# RE68649p (Dmel\CG14966), Drosophila melanogaster

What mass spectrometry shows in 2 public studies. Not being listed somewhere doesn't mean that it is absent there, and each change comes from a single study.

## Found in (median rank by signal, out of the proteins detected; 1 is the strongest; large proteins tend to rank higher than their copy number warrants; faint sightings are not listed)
- S2R+ cells; rank 2800 of 4200 (1 study)
- testis; rank 3700 of 5700 (1 study)

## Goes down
- Drosophila S2R+ cells | Fl(2)d knockdown vs lacZ control knockdown | 1.9-fold (n=4)